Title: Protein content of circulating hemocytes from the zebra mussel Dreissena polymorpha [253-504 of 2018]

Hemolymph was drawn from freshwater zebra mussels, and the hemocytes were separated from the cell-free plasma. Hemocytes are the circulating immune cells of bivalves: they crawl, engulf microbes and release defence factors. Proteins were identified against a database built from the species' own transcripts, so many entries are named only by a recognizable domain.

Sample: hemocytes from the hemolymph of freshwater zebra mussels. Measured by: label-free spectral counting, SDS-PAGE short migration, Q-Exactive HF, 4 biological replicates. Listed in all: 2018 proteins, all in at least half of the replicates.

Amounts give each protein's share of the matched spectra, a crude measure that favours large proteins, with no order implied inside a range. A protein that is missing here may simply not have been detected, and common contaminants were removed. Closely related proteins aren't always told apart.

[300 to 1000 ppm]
Cytochrome c oxidase subunit 2 (COX2) [A0A1P8NLX1]; Pyruvate dehydrogenase E1 component subunit beta (DPMN_000470) [A0A9D4MHE8]; PDZ domain-containing protein (DPMN_000732) [A0A9D4MK47]; Nucleosome assembly protein 1-like 1 (DPMN_000797) [A0A9D4RQ98]; Uncharacterized protein (DPMN_001921) [A0A9D4RQR9]; serine--tRNA ligase (DPMN_004336) [A0A9D4MSH3]; C2 domain-containing protein (DPMN_004836) [A0A9D4MSB7]; EGF-like domain-containing protein (DPMN_004896) [A0A9D4MSG1]; Reelin (DPMN_004902) [A0A9D4RW06]; Endoplasmic reticulum transmembrane protein (DPMN_005092) [A0A9D4MSU0]; alpha-L-fucosidase (DPMN_005268) [A0A9D4MPY1].
Small ribosomal subunit protein uS9 (DPMN_006283) [A0A9D4MRP1]; Pur-alpha (DPMN_006504) [A0A9D4MUA2]; dihydropyrimidinase (DPMN_006551) [A0A9D4MVN4]; Mitogen-activated protein kinase (DPMN_007746) [A0A9D4MWR7]; Large ribosomal subunit protein uL15 (DPMN_008500) [A0A9D4RZA9]; Mitochondrial 3-ketoacyl-coa thiolase (DPMN_008950) [A0A9D4N0A8]; Sphingomyelin phosphodiesterase (DPMN_009325) [A0A9D4RXY7]; Serine/threonine-protein phosphatase (DPMN_009335) [A0A9D4N0A9]; Actin-related protein 2/3 complex subunit 3 (DPMN_010265) [A0A9D4MYH8]; RPN1 N-terminal domain-containing protein (DPMN_010339) [A0A9D4S0V8]; Large ribosomal subunit protein eL6 (DPMN_010615) [A0A9D4RZ92].
Clathrin heavy chain linker core motif domain-containing protein (DPMN_010658) [A0A9D4N2N6]; Small ribosomal subunit protein uS17 (DPMN_011404) [A0A9D4S2G2]; P-type Ca(2+) transporter (DPMN_011761) [A0A9D4N6R8]; Uncharacterized protein (DPMN_012013) [A0A9D4N1L6]; Lipoxygenase domain-containing protein (DPMN_013216) [A0A9D4N7C5]; Septin (DPMN_013762) [A0A9D4N610]; C1q domain-containing protein (DPMN_013942) [A0A9D4S304]; Large ribosomal subunit protein uL11 (DPMN_014329) [A0A9D4N733]; Uncharacterized protein (DPMN_014660) [A0A9D4NA31]; phosphoenolpyruvate mutase (DPMN_014775) [A0A9D4N7Y8]; PH domain-containing protein (DPMN_015267) [A0A9D4S5E9].
14-3-3 protein epsilon (DPMN_015443) [A0A9D4S663]; ATP synthase subunit gamma (DPMN_016351) [A0A9D4N9K0]; Neural Wiskott-Aldrich syndrome protein (DPMN_016775) [A0A9D4S7H5]; UspA domain-containing protein (DPMN_016795) [A0A9D4S5V4]; Glucose-6-phosphate 1-dehydrogenase (DPMN_018013) [A0A9D4NGH1]; proton-translocating NAD(P)(+) transhydrogenase (DPMN_021025) [A0A9D4NLI1]; Ribosomal protein L19 (DPMN_022613) [A0A9D4NQE4]; Dolichyl-diphosphooligosaccharide--protein glycosyltransferase subunit STT3A (DPMN_022692) [A0A9D4NMX3]; Acetyltransferase component of pyruvate dehydrogenase complex (DPMN_022734) [A0A9D4SB08]; Tropomodulin (DPMN_023044) [A0A9D4LKB8]; oxoglutarate dehydrogenase (succinyl-transferring) (DPMN_024570) [A0A9D4LPE3].
Rho GDP-dissociation inhibitor (DPMN_025019) [A0A9D4LPZ7]; Uncharacterized protein (DPMN_025020) [A0A9D4LSH6]; ATP synthase subunit d, mitochondrial (DPMN_025155) [A0A9D4LQS5]; Small ribosomal subunit protein uS2 (DPMN_026449) [A0A9D4REK5]; Uncharacterized protein (DPMN_027140) [A0A9D4LU75]; Histone H2A (DPMN_027153) [A0A9D4LUP1]; Serine/threonine-protein phosphatase (DPMN_027203) [A0A9D4LSF6]; Uncharacterized protein (DPMN_027211) [A0A9D4RFA4]; Uncharacterized protein (DPMN_028424) [A0A9D4LUP7]; Guanine nucleotide-binding protein subunit alpha (DPMN_029483) [A0A9D4LWJ1]; Uncharacterized protein (DPMN_031324) [A0A9D4RH80].
Thioredoxin domain-containing protein (DPMN_031692) [A0A9D4M3L0]; S-(hydroxymethyl)glutathione dehydrogenase (DPMN_032745) [A0A9D4M778]; (S)-3-amino-2-methylpropionate transaminase (DPMN_032975) [A0A9D4RIS5]; Regulator of G-protein signaling 7 (DPMN_034342) [A0A9D4M6N8]; RRM domain-containing protein (DPMN_035063) [A0A9D4M8J5]; Lethal giant larvae homologue 2 domain-containing protein (DPMN_035225) [A0A9D4RMQ0]; Eukaryotic translation initiation factor 3 subunit B (DPMN_035275) [A0A9D4M701]; Ras-related C3 botulinum toxin substrate 1 (DPMN_035436) [A0A9D4MBW9]; Tubulin polymerization-promoting protein family member 3 (DPMN_035444) [A0A9D4MAK8]; 40S ribosomal protein S14 (DPMN_035459) [A0A9D4MAL8]; Calcium uniporter protein (DPMN_035706) [A0A9D4RN81].
alpha-mannosidase (DPMN_035724) [A0A9D4M9P2]; Protein DD3-3 (DPMN_035789) [A0A9D4MAC3]; Large ribosomal subunit protein uL15/eL18 domain-containing protein (DPMN_035853) [A0A9D4MBF6]; MICAL-like protein 2 (DPMN_036752) [A0A9D4MA04]; Amine oxidase domain-containing protein (DPMN_036976) [A0A9D4MCL2]; Uncharacterized protein (DPMN_037776) [A0A9D4RML7]; Beta-hexosaminidase (DPMN_038219) [A0A9D4MGN2]; Ras-related protein Rab-11A (DPMN_038394) [A0A9D4MGM6]; Secreted protein (DPMN_039099) [A0A9D4RNV3]; long-chain-fatty-acid--CoA ligase (DPMN_041282) [A0A9D4CYI0]; Eukaryotic translation initiation factor 3 subunit D (DPMN_041389) [A0A9D4CZB3].
Calponin-homology (CH) domain-containing protein (DPMN_042204) [A0A9D4HWR1]; pyruvate dehydrogenase (acetyl-transferring) (DPMN_043277) [A0A9D4HXP1]; Chloride intracellular channel (DPMN_043868) [A0A9D4D3I0]; Arginine kinase (DPMN_045310) [A0A9D4I1A3]; Ribosomal protein S6 kinase (DPMN_046043) [A0A9D4I1X2]; RRM domain-containing protein (DPMN_046168) [A0A9D4D5G6]; Coatomer subunit beta (DPMN_050297) [A0A9D4HM55]; Wiskott-Aldrich syndrome protein family member (DPMN_050697) [A0A9D4HNB3]; Malic enzyme NAD-binding domain-containing protein (DPMN_050874) [A0A9D4CIQ5]; Malic enzyme N-terminal domain-containing protein (DPMN_050876) [A0A9D4CID9]; Large ribosomal subunit protein uL13 (DPMN_051088) [A0A9D4CH97].
ADF-H domain-containing protein (DPMN_051335) [A0A9D4CIT1]; V-type proton ATPase subunit E (DPMN_054015) [A0A9D4HSQ5]; Ribosomal protein (DPMN_054621) [A0A9D4CQ79]; Cornifelin (DPMN_054661) [A0A9D4CPW3]; Serpin domain-containing protein (DPMN_055935) [A0A9D4HR26]; Coronin (DPMN_056136) [A0A9D4CR63]; Coronin (DPMN_056137) [A0A9D4CSN0]; Protein sleepless (DPMN_056543) [A0A9D4CUK9]; Serine/threonine-protein kinase 11-interacting protein (DPMN_056836) [A0A9D4CV64]; AAA+ ATPase domain-containing protein (DPMN_057700) [A0A9D4C0Q5]; Proline iminopeptidase (DPMN_057837) [A0A9D4HFD0].
Tubulin alpha chain (DPMN_057971) [A0A9D4HCW2]; Complex I-49kD (DPMN_058193) [A0A9D4C1B5]; rRNA 2'-O-methyltransferase fibrillarin (DPMN_058230) [A0A9D4HF98]; glycine--tRNA ligase (DPMN_058679) [A0A9D4C2M6]; methylmalonyl-CoA mutase (DPMN_058799) [A0A9D4C2V9]; RRM domain-containing protein (DPMN_064743) [A0A9D4CCS4]; Endoglucanase (DPMN_065642) [A0A9D3YWV0]; Protein kinase domain-containing protein (DPMN_067471) [A0A9D4BTK8]; Dolichyl-diphosphooligosaccharide--protein glycosyltransferase subunit 2 (DPMN_069810) [A0A9D3YZQ2]; Large ribosomal subunit protein uL10 (DPMN_072991) [A0A9D4HD77]; Large ribosomal subunit protein uL10 (DPMN_073037) [A0A9D4HDA6].
Calnexin (DPMN_073449) [A0A9D4HD71]; NADH dehydrogenase [ubiquinone] flavoprotein 1, mitochondrial (DPMN_073525) [A0A9D4BZA5]; Uncharacterized protein (DPMN_074247) [A0A9D3YEM0]; Aspartyl aminopeptidase (DPMN_074403) [A0A9D3YJQ0]; Disease resistance R13L4/SHOC-2-like LRR domain-containing protein (DPMN_075627) [A0A9D4BF28]; RRM domain-containing protein (DPMN_076466) [A0A9D4BQJ2]; 26S proteasome regulatory subunit RPN3 (DPMN_078434) [A0A9D4BQ80]; Trifunctional enzyme subunit beta, mitochondrial (DPMN_081058) [A0A9D3Y8A4]; RRM domain-containing protein (DPMN_081978) [A0A9D4BIB9]; Tubulin beta chain (DPMN_082856) [A0A9D3Y8V0]; K Homology domain-containing protein (DPMN_083149) [A0A9D4BAU4].
CYRIA/CYRIB Rac1 binding domain-containing protein (DPMN_083434) [A0A9D3Y9B9]; Phospholipase B-like (DPMN_083818) [A0A9D4BIT9]; Ferric-chelate reductase 1 (DPMN_083822) [A0A9D3Y9H5]; PDZ domain-containing protein (DPMN_083918) [A0A9D3Y9V6]; Uncharacterized protein (DPMN_084086) [A0A9D4BI99]; EF-hand domain-containing protein (DPMN_084397) [A0A9D3YE82]; 40S ribosomal protein S7 (DPMN_084510) [A0A9D3YB52]; FAS1 domain-containing protein (DPMN_084567) [A0A9D3YET0]; UV excision repair protein RAD23 (DPMN_084729) [A0A9D4BJI7]; Peroxiredoxin-5 (DPMN_086553) [A0A9D4KR41]; C1q domain-containing protein (DPMN_087545) [A0A9D4KSK7].
Saccharopine dehydrogenase NADP binding domain-containing protein (DPMN_088343) [A0A9D4KTX7]; WH1 domain-containing protein (DPMN_088848) [A0A9D4KVA4]; C-1-tetrahydrofolate synthase, cytoplasmic (DPMN_089028) [A0A9D4KVM2]; Delta(14)-sterol reductase (DPMN_089177) [A0A9D4QYK9]; Alpha-1,4 glucan phosphorylase (DPMN_089197) [A0A9D4KVI1]; Alanine--glyoxylate aminotransferase (DPMN_090540) [A0A9D4KY91]; cAMP-dependent protein kinase (DPMN_091467) [A0A9D4R011]; Uncharacterized protein (DPMN_091589) [A0A9D4R041]; Valine--tRNA ligase (DPMN_092184) [A0A9D4R1F4]; Hyaluronan/mRNA-binding protein domain-containing protein (DPMN_092745) [A0A9D4R0C1]; Ig-like domain-containing protein (DPMN_093215) [A0A9D4R1N1].
Protein kinase C (DPMN_093757) [A0A9D4L651]; 5'-AMP-activated protein kinase subunit beta-1 (DPMN_093875) [A0A9D4L4X5]; Elongation factor-1 gamma (DPMN_094530) [A0A9D4L4W7]; 26S proteasome regulatory subunit 6B (DPMN_095798) [A0A9D4R342]; EF-hand domain-containing protein (DPMN_096357) [A0A9D4L877]; protein kinase C (DPMN_096446) [A0A9D4L9S1]; RRM domain-containing protein (DPMN_096810) [A0A9D4L936]; Uncharacterized protein (DPMN_097163) [A0A9D4LA25]; Uncharacterized protein (DPMN_097179) [A0A9D4LA33]; non-specific serine/threonine protein kinase (DPMN_097458) [A0A9D4LBT6]; Drebrin-like protein (DPMN_098382) [A0A9D4R6M6].
Calpain catalytic domain-containing protein (DPMN_099114) [A0A9D4LEW5]; glutamate--tRNA ligase (DPMN_099583) [A0A9D4LF73]; Sorting nexin-2 (DPMN_100729) [A0A9D4LGF3]; Adenylosuccinate synthetase (DPMN_101298) [A0A9D4R8Z8]; non-specific protein-tyrosine kinase (DPMN_104811) [A0A9D4H8F9]; Alpha-galactosidase (DPMN_107322) [A0A9D4K6V2]; Uncharacterized protein (DPMN_108061) [A0A9D4K816]; histidine--tRNA ligase (DPMN_108081) [A0A9D4K8E4]; Tubulin beta chain (DPMN_108108) [A0A9D4K800]; von Willebrand factor A domain-containing protein 5A-like (DPMN_108447) [A0A9D4K8V2]; Uncharacterized protein (DPMN_108715) [A0A9D4K9F4].
Peptidyl-prolyl cis-trans isomerase (DPMN_109591) [A0A9D4QN57]; Large ribosomal subunit protein uL22 (DPMN_110398) [A0A9D4KBY9]; DZF domain-containing protein (DPMN_110979) [A0A9D4QNK2]; SUEL-type lectin domain-containing protein (DPMN_111319) [A0A9D4QNP7]; Diaphanous (DPMN_113377) [A0A9D4KIK3]; Uncharacterized protein (DPMN_114153) [A0A9D4KIX5]; Tropomyosin (DPMN_114642) [A0A9D4QRY0]; CYRIA/CYRIB Rac1 binding domain-containing protein (DPMN_115329) [A0A9D4KLQ9]; Uncharacterized protein (DPMN_116263) [A0A9D4QTE2]; NAD(P)H oxidase (H2O2-forming) (DPMN_117365) [A0A9D4KQH8]; Dihydrolipoyl dehydrogenase (DPMN_117738) [A0A9D4GJK4].
Uncharacterized protein (DPMN_117771) [A0A9D4JPL9]; 60S ribosomal protein L18a (DPMN_117837) [A0A9D4GGG1]; Actin-modulator (DPMN_118095) [A0A9D4JQT0]; Ras-related protein Rab-7a (DPMN_118695) [A0A9D4GKL0]; RING-type E3 ubiquitin transferase (DPMN_118871) [A0A9D4JQP1]; Acetyl-CoA hydrolase (DPMN_118906) [A0A9D4JRH9]; Acetyl-CoA hydrolase (DPMN_118907) [A0A9D4GI90]; Dolichyl-diphosphooligosaccharide--protein glycosyltransferase 48 kDa subunit (DPMN_119533) [A0A9D4GLX7]; 6-phosphogluconate dehydrogenase, decarboxylating (DPMN_119591) [A0A9D4GMA0]; FAS1 domain-containing protein (DPMN_120420) [A0A9D4GN94]; Uncharacterized protein (DPMN_120764) [A0A9D4JQG1].
Mitochondrial-processing peptidase subunit beta (DPMN_120797) [A0A9D4JT09]; Probable glutamine--tRNA ligase (DPMN_121065) [A0A9D4GSU7]; small monomeric GTPase (DPMN_121582) [A0A9D4GQZ5]; Uncharacterized protein (DPMN_121836) [A0A9D4GNJ1]; mitogen-activated protein kinase (DPMN_122133) [A0A9D4JU70]; Secreted protein (DPMN_123999) [A0A9D4GVC5]; Translation elongation factor EF1B beta/delta subunit guanine nucleotide exchange domain-containing protein (DPMN_124029) [A0A9D4GVE3]; Uncharacterized protein (DPMN_124367) [A0A9D4GVG5]; Thiaminase-2/PQQC domain-containing protein (DPMN_125119) [A0A9D4GTD5]; Obg-like ATPase 1 (DPMN_128752) [A0A9D4H1F8]; HSac2 domain-containing protein (DPMN_128953) [A0A9D4H3U8].
Small monomeric GTPase (DPMN_128980) [A0A9D4H4Y2]; K Homology domain-containing protein (DPMN_129122) [A0A9D4H8G3]; dynamin GTPase (DPMN_129949) [A0A9D4H239]; Uncharacterized protein (DPMN_130614) [A0A9D4HBB2]; Reelin (DPMN_131701) [A0A9D4FR46]; Counting factor associated protein D (DPMN_137614) [A0A9D4JHU1]; Succinate--CoA ligase (DPMN_137874) [A0A9D4G698]; Uncharacterized protein (DPMN_138111) [A0A9D4JGZ5]; 26S proteasome non-ATPase regulatory subunit 1/RPN2 N-terminal domain-containing protein (DPMN_138149) [A0A9D4G390]; Large ribosomal subunit protein uL2 (DPMN_139097) [A0A9D4G8E8]; L-type lectin-like domain-containing protein (DPMN_140559) [A0A9D4JGT0].
Actin (DPMN_146333) [A0A9D4F5N1]; Uncharacterized protein (DPMN_147992) [A0A9D4FAZ6]; Kinesin-like protein (DPMN_149554) [A0A9D4FG70]; C3/C5 convertase (DPMN_149684) [A0A9D4J5J2]; SET protein (DPMN_149812) [A0A9D4FEH6]; alpha-L-fucosidase (DPMN_150075) [A0A9D4J1P8]; LIM zinc-binding domain-containing protein (DPMN_151155) [A0A9D4J712]; RNA helicase (DPMN_152144) [A0A9D4J747]; Peptidase C1A papain C-terminal domain-containing protein (DPMN_152317) [A0A9D4FH91]; Small ribosomal subunit protein uS13 (DPMN_152535) [A0A9D4FJ26]; EF-hand domain-containing protein (DPMN_154552) [A0A9D4FNP6].
Formin-binding protein 1-like (DPMN_154553) [A0A9D4FR11]; EF-hand domain-containing protein (DPMN_155818) [A0A9D4JBQ5]; 40S ribosomal protein S8 (DPMN_156012) [A0A9D4FUT1]; C-type lectin domain-containing protein (DPMN_159138) [A0A9D4IMM0]; Coatomer subunit alpha (DPMN_160863) [A0A9D4ENX9]; Fumarylacetoacetase (DPMN_162690) [A0A9D4EVE2]; MICOS complex subunit MIC60 (DPMN_163049) [A0A9D4EQH3]; Mitochondrial proton/calcium exchanger protein (DPMN_163735) [A0A9D4ETU7]; galactosylceramidase (DPMN_165280) [A0A9D4IUG5]; Salivary lipocalin (DPMN_165829) [A0A9D4IX11]; KOW domain-containing protein (DPMN_166102) [A0A9D4EW81].
Cytosol aminopeptidase (DPMN_167154) [A0A9D4IYI9]; Nucleolar protein 56 (DPMN_168281) [A0A9D4IVS5]; Glyoxylate reductase/hydroxypyruvate reductase (DPMN_168429) [A0A9D4IZM8]; Large ribosomal subunit protein eL14 (DPMN_171059) [A0A9D4DZ23]; GMP reductase (DPMN_171587) [A0A9D4DZE6]; NTR domain-containing protein (DPMN_172131) [A0A9D4E2J1]; Xylose isomerase (DPMN_174954) [A0A9D4E4B6]; Cytochrome c oxidase subunit 4 (DPMN_175870) [A0A9D4E7E2]; ELMO domain-containing protein (DPMN_175949) [A0A9D4E635]; Uncharacterized protein (DPMN_177718) [A0A9D4EDT3]; Maestro heat-like repeat-containing protein family member 1 (DPMN_177843) [A0A9D4IM11].
MSP domain-containing protein (DPMN_178182) [A0A9D4IJM6]; Large ribosomal subunit protein uL23 N-terminal domain-containing protein (DPMN_178957) [A0A9D4EG16]; Transglutaminase-like domain-containing protein (DPMN_180250) [A0A9D4EDV7]; RRM domain-containing protein (DPMN_181670) [A0A9D4DFQ5]; Uncharacterized protein (DPMN_185310) [A0A9D4DK61]; Uncharacterized protein (DPMN_186676) [A0A9D4I6R0]; Alpha-macroglobulin receptor-binding domain-containing protein (DPMN_187016) [A0A9D4DN83]; PABC domain-containing protein (DPMN_187705) [A0A9D4DR43]; MD-2-related lipid-recognition domain-containing protein (DPMN_188865) [A0A9D4DSZ5]; Thioredoxin domain-containing protein (DPMN_189552) [A0A9D4IB48].